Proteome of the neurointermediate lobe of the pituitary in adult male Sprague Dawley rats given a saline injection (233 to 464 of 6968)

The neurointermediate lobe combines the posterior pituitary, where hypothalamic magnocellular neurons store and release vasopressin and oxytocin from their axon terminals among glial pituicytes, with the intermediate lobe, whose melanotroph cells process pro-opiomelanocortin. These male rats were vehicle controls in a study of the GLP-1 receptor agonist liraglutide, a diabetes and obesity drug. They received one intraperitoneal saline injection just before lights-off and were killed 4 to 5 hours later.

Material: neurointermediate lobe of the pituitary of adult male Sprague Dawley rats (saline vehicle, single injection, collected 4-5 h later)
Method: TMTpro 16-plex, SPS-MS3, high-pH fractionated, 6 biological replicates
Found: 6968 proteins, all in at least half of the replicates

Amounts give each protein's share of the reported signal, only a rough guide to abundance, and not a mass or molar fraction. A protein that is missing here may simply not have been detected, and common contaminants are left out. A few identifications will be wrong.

Vitamin D-binding protein (Gc): 0.06%; General vesicular transport factor p115 (Uso1): 0.06%; Ceruloplasmin (Cp): 0.06%; Methylmalonate-semialdehyde dehydrogenase [acylating], mitochondrial (Aldh6a1): 0.06%; Succinate--CoA ligase (Sucla2): 0.06%; Adaptor-related protein complex 2 subunit alpha 1 (Ap2a1): 0.059%; Tubulin beta-3 chain (Tubb3): 0.059%; Fumarate hydratase, mitochondrial (Fh): 0.059%; Aldo-keto reductase family 1 member B1 (Akr1b1): 0.059%; Plasma membrane calcium-transporting ATPase 1 (Atp2b1): 0.059%; G protein-regulated inducer of neurite outgrowth 1 (Gprin1): 0.059%; Arginine--tRNA ligase, cytoplasmic (Rars1): 0.059%; Actin, aortic smooth muscle (Acta2): 0.059%; Brain acid soluble protein 1 (Basp1): 0.059%; Staphylococcal nuclease domain-containing protein 1 (Snd1): 0.058%; Poly(rC)-binding protein 1 (Pcbp1): 0.058%; Dihydrolipoyllysine-residue acetyltransferase component of pyruvate dehydrogenase complex, mitochondrial (Dlat): 0.058%; Reticulon-4 (Rtn4): 0.058%; Adenosylhomocysteinase (Ahcy): 0.058%; Coatomer subunit delta (Arcn1): 0.057%; Heterogeneous nuclear ribonucleoprotein L (Hnrnpl): 0.057%; Serpin family B member 6A (Serpinb6a): 0.057%; Phosphoribosylformylglycinamidine synthase (Pfas): 0.056%; Aldehyde dehydrogenase 1A1 (Aldh1a1): 0.056%; Plexin C1 (Plxnc1): 0.056%; ATP synthase F(1) complex subunit gamma, mitochondrial (Atp5f1c): 0.056%; Chaperonin-containing TCP1 subunit 7 (Cct7): 0.056%.
Coatomer protein complex, subunit beta 2 (Beta prime) (Copb2): 0.056%; ATPase phospholipid-transporting 8A1 (Atp8a1): 0.056%; Peptidyl-prolyl cis-trans isomerase B (Ppib): 0.056%; Importin 5 (Ipo5): 0.056%; Neuroendocrine convertase 1 (Pcsk1): 0.055%; Bifunctional purine biosynthesis protein ATIC (Atic): 0.055%; Tensin 1 (Tns1): 0.055%; ATPase, H+ transporting, V1 subunit E isoform 1, isoform CRA_a (Atp6v1e1): 0.055%; 26S proteasome regulatory subunit 4 (Psmc1): 0.055%; Purine nucleoside phosphorylase (Pnp): 0.054%; Cathepsin D (Ctsd): 0.054%; Solute carrier family 12 member 2 (Slc12a2): 0.054%; Leukotriene A-4 hydrolase (Lta4h): 0.054%; Complement C4A (C4a): 0.054%; Aspartate aminotransferase, cytoplasmic (Got1): 0.054%; Glutathione S-transferase Mu 2 (Gstm2): 0.054%; T-complex protein 1 subunit alpha (Tcp1): 0.054%; Spectrin, alpha, erythrocytic 1 (Spta1): 0.054%; T-complex protein 1 subunit beta (Cct2): 0.054%; ATP-dependent 6-phosphofructokinase, platelet type (Pfkp): 0.054%; Polyadenylate-binding protein 1 (Pabpc1): 0.053%; T-complex protein 1 subunit theta (Cct8): 0.053%; Nidogen-1 (Nid1): 0.053%; 14-3-3 protein gamma (Ywhag): 0.053%; Acetyl-CoA acetyltransferase, mitochondrial (Acat1): 0.052%; Neuroendocrine convertase 2 (Pcsk2): 0.052%; Galectin-1 (Lgals1): 0.052%.
Heterogeneous nuclear ribonucleoprotein M (Hnrnpm): 0.052%; DNA topoisomerase II beta (Top2b): 0.052%; Solute carrier family 25 member 17 (Slc25a17): 0.052%; cAMP-dependent protein kinase (Prkaca): 0.052%; Keratin, type II cytoskeletal 8 (Krt8): 0.052%; Vesicle-associated membrane protein 2 (Vamp2): 0.052%; Neuroendocrine secretory protein 55 (Gnas): 0.052%; Myosin VI (Myo6): 0.051%; Gelsolin (Gsn): 0.051%; Dolichyl-diphosphooligosaccharide--protein glycosyltransferase subunit 1 (Rpn1): 0.051%; Adaptor-related protein complex 3 subunit delta 1 (Ap3d1): 0.051%; Phospholipase A-2-activating protein (Plaa): 0.051%; Coatomer subunit gamma-1 (Copg1): 0.051%; UTP--glucose-1-phosphate uridylyltransferase (Ugp2): 0.051%; Annexin A2 (Anxa2): 0.051%; Heat shock 70 kDa protein 4L (Hspa4l): 0.051%; AP complex subunit beta (Ap1b1): 0.051%; N(G),N(G)-dimethylarginine dimethylaminohydrolase 1 (Ddah1): 0.051%; Acyl-Coenzyme A dehydrogenase, very long chain (Acadvl): 0.051%; Neurofibromin (Nf1): 0.051%; Vacuolar protein sorting 13 homolog A (Vps13a): 0.05%; Glutathione S-transferase Mu 5 (Gstm5): 0.05%; Small ribosomal subunit protein eS4 (Rps4x): 0.05%; ADP-ribosylation factor 3 (Arf3): 0.05%; Band 4.1-like protein 1 (Epb41l1): 0.05%; 26S proteasome regulatory subunit 8 (Psmc5): 0.05%; Protein bassoon (Bsn): 0.05%.
Cytoplasmic aconitate hydratase (Aco1): 0.05%; 14-3-3 protein theta (Ywhaq): 0.05%; cAMP-dependent protein kinase type I-alpha regulatory subunit (Prkar1a): 0.05%; Septin-11 (Septin11): 0.05%; Matrin-3 (Matr3): 0.05%; Heterogeneous nuclear ribonucleoprotein U-like 2 (Hnrnpul2): 0.05%; Phosphoglucomutase-1 (Pgm1): 0.05%; Vacuolar protein sorting-associated protein 35 (Vps35): 0.05%; Mitochondrial proton/calcium exchanger protein (Letm1): 0.05%; Lamin-B1 (Lmnb1): 0.05%; ATP-dependent RNA helicase DDX1 (Ddx1): 0.049%; 6-phosphogluconate dehydrogenase, decarboxylating (Pgd): 0.049%; Laminin subunit alpha 2 (Lama2): 0.049%; Amine oxidase [flavin-containing] B (Maob): 0.049%; Serine/threonine-protein kinase PAK 1 (Pak1): 0.049%; Inter alpha-trypsin inhibitor, heavy chain 4 (Itih4): 0.049%; Structural maintenance of chromosomes protein (Smc3): 0.049%; Electrogenic aspartate/glutamate antiporter SLC25A12, mitochondrial (Slc25a12): 0.049%; Flotillin-2 (Flot2): 0.049%; Protein piccolo (Pclo): 0.049%; Transaldolase (Taldo1): 0.049%; Peroxiredoxin-2 (Prdx2): 0.048%; Non-POU domain-containing octamer-binding protein (Nono): 0.048%; Proteasome (Prosome, macropain) 26S subunit, non-ATPase, 3 (Psmd3): 0.048%; Trifunctional purine biosynthetic protein adenosine-3 (Gart): 0.048%; Activated leukocyte cell adhesion molecule (Alcam): 0.048%; Proteasome (Prosome, macropain) activator subunit 1 (Psme1): 0.048%.
Adenosylhomocysteinase-like 2 (Ahcyl2): 0.047%; V-type proton ATPase subunit B, brain isoform (Atp6v1b2): 0.047%; NCK-associated protein 1, isoform CRA_a (Nckap1): 0.047%; WD repeat-containing protein 7 (Wdr7): 0.047%; Trifunctional enzyme subunit beta, mitochondrial (Hadhb): 0.047%; Heterogeneous nuclear ribonucleoprotein R (Hnrnpr): 0.047%; Reticulon-1 (Rtn1): 0.047%; Amine oxidase (Maoa): 0.047%; AP-2 complex subunit mu (Ap2m1): 0.047%; Spliceosome RNA helicase Ddx39b (Ddx39b): 0.047%; ATP synthase F(0) complex subunit B1, mitochondrial (LOC100911417): 0.047%; Plasminogen (Plg): 0.047%; EH domain-containing protein 1 (Ehd1): 0.047%; Dihydropyrimidinase-related protein 5 (Dpysl5): 0.047%; E1 ubiquitin-activating enzyme (Uba6): 0.047%; Lupus La protein homolog (Ssb): 0.047%; Interleukin enhancer-binding factor 3 (Ilf3): 0.047%; Apolipoprotein A-IV (Apoa4): 0.046%; Histone H2A (H2afx): 0.046%; N-acetylneuraminate synthase (Nans): 0.046%; Catenin beta-1 (Ctnnb1): 0.046%; Peptidyl-prolyl cis-trans isomerase D (Ppid): 0.046%; Shootin-1 (Shtn1): 0.046%; DNA damage-binding protein 1 (Ddb1): 0.046%; Dolichyl-diphosphooligosaccharide--protein glycosyltransferase subunit 2 (Rpn2): 0.046%; DNA helicase (Chd4): 0.046%; Peroxiredoxin-5, mitochondrial (Prdx5): 0.046%.
Laminin subunit gamma 1 (Lamc1): 0.046%; Fibronectin (Fn1): 0.046%; Apoptosis-inducing factor 1, mitochondrial (Aifm1): 0.046%; AP2-associated protein kinase 1 (Aak1): 0.046%; Heat shock protein 75 kDa, mitochondrial (Trap1): 0.046%; Structural maintenance of chromosomes protein (Smc1a): 0.046%; Pyruvate carboxylase, mitochondrial (Pc): 0.046%; Catenin alpha-2 (Ctnna2): 0.045%; Isocitrate dehydrogenase (Idh3a): 0.045%; PC4 and SFRS1-interacting protein (Psip1): 0.045%; CAP-Gly domain-containing linker protein 2 (Clip2): 0.045%; Heterogeneous nuclear ribonucleoprotein H (Hnrnph1): 0.045%; Creatine kinase (Ckmt1): 0.045%; Endoplasmic reticulum aminopeptidase 1 (Erap1): 0.045%; Contactin-1 (Cntn1): 0.045%; Destrin (Dstn): 0.045%; Programmed cell death 6-interacting protein (Pdcd6ip): 0.045%; Family with sequence similarity 120A (Fam120a): 0.045%; 1-phosphatidylinositol 4,5-bisphosphate phosphodiesterase (Plcb4): 0.045%; LPS-responsive beige-like anchor protein (Lrba): 0.045%; Calbindin (Calb1): 0.045%; Plexin B2 (Plxnb2): 0.044%; Polypyrimidine tract-binding protein 1 (Ptbp1): 0.044%; Adaptor-related protein complex 1 subunit gamma 1 (Ap1g1): 0.044%; Lon protease homolog, mitochondrial (Lonp1): 0.044%; Fibrinogen alpha chain (Fga): 0.044%; Aminopeptidase B (Rnpep): 0.044%.
NADPH--cytochrome P450 reductase (Por): 0.044%; Exportin-2 (Cse1l): 0.044%; Protein kinase C alpha type (Prkca): 0.044%; Catenin delta 1 (Ctnnd1): 0.044%; Protein diaphanous homolog 1 (Diaph1): 0.044%; Antithrombin-III (Serpinc1): 0.044%; Elongation factor Tu, mitochondrial (Tufm): 0.044%; Isoleucine--tRNA ligase (Iars): 0.044%; Succinate--CoA ligase [ADP/GDP-forming] subunit alpha, mitochondrial (Suclg1): 0.044%; Acetyl-CoA carboxylase 1 (Acaca): 0.044%; Oxidation resistance protein 1 (Oxr1): 0.044%; Cold shock domain-containing protein E1 (Csde1): 0.043%; RuvB-like 1 (Ruvbl1): 0.043%; Electron transfer flavoprotein subunit alpha, mitochondrial (Etfa): 0.043%; Voltage-dependent calcium channel subunit alpha-2/delta-1 (Cacna2d1): 0.043%; 26S proteasome non-ATPase regulatory subunit 11 (Psmd11): 0.043%; Heterogeneous nuclear ribonucleoprotein C (LOC100911576): 0.043%; ATP synthase peripheral stalk subunit d, mitochondrial (Atp5pd): 0.043%; 3-ketoacyl-CoA thiolase, mitochondrial (Acaa2): 0.043%; Large ribosomal subunit protein uL18 (Rpl5): 0.043%; Protein disulfide-isomerase A6 (Pdia6): 0.043%; 4-aminobutyrate aminotransferase, mitochondrial (Abat): 0.043%; Serine/threonine-protein kinase MRCK beta (Cdc42bpb): 0.043%; Transcription intermediary factor 1-beta (Trim28): 0.043%; Small ribosomal subunit protein eS10 (Rps10): 0.043%; Dynactin subunit 2 (Dctn2): 0.043%; Amphiphysin (Amph): 0.043%.
Rho-associated protein kinase (Rock2): 0.043%; Tubulin alpha-4A chain (Tuba4a): 0.042%; High mobility group protein B1 (Hmgb1): 0.042%; Probable ATP-dependent RNA helicase DDX5 (Ddx5): 0.042%; ATP-dependent 6-phosphofructokinase, liver type (Pfkl): 0.042%; Proteasome subunit alpha type-1 (Psma1): 0.042%; Calretinin (Calb2): 0.042%; Tubulin tyrosine ligase-like 12 (Ttll12): 0.042%; Propionyl-CoA carboxylase alpha chain, mitochondrial (Pcca): 0.042%; V-type proton ATPase subunit C 1 (Atp6v1c1): 0.042%; Prolyl endopeptidase-like (Prepl): 0.042%; Calpastatin (Cast): 0.042%; Glycogen debranching enzyme (Agl): 0.042%; Cytosolic non-specific dipeptidase (Cndp2): 0.042%; Leucine--tRNA ligase (Lars): 0.042%; Cell cycle and apoptosis regulator 2 (Ccar2): 0.042%; Tight junction protein ZO-1 (Tjp1): 0.042%; Splicing factor proline and glutamine-rich (Sfpq): 0.042%; Neurobeachin (Nbea): 0.042%; Nucleoside diphosphate kinase B (Nme2): 0.042%; Annexin A1 (Anxa1): 0.041%; Thioredoxin (Txn): 0.041%; Myosin phosphatase Rho-interacting protein (Mprip): 0.041%; Plastin-3 (Pls3): 0.041%; Alpha-aminoadipic semialdehyde dehydrogenase (Aldh7a1): 0.041%; Epoxide hydrolase 1 (Ephx1): 0.041%; Phosphatidylinositol transfer protein alpha isoform (Pitpna): 0.041%.
Isoleucine--tRNA ligase (Iars2): 0.041%; Elongation factor 1-beta (Eef1b2): 0.041%; Lectin, mannose-binding, 1, isoform CRA_a (Lman1): 0.041%; Cullin-3 (Cul3): 0.041%; Fetuin-B (Fetub): 0.041%; MAP kinase-activating death domain protein (Madd): 0.041%; Dual specificity mitogen-activated protein kinase kinase 1 (Map2k1): 0.041%; Actin-related protein 3 (Actr3): 0.041%; Neuromodulin (Gap43): 0.041%; Ubiquitin carboxyl-terminal hydrolase (Usp5): 0.041%; Glutaminase kidney isoform, mitochondrial (Gls): 0.041%; Small ribosomal subunit protein eS1 (Rps3a): 0.041%; Signal transducer and activator of transcription (Stat5b): 0.041%; 10 kDa heat shock protein, mitochondrial (Hspe1): 0.04%; Cytoplasmic linker-associated protein 1 (Clasp1): 0.04%; Murinoglobulin-1 (Mug1): 0.04%.